VAPA – Vesicle-associated membrane protein-associated protein A, Felis catus [A0ABI7WAV6]

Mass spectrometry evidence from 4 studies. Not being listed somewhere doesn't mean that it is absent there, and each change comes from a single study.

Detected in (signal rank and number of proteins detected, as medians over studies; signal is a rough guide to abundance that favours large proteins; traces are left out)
* oocytes	rank 300 of 3200 (1 study)
* skeletal muscle	rank 480 of 2100 (1 study)
* brain	rank 660 of 1300 (1 study)
* renal medulla	rank 930 of 2400 (1 study)
* renal cortex	rank 1200 of 2600 (1 study)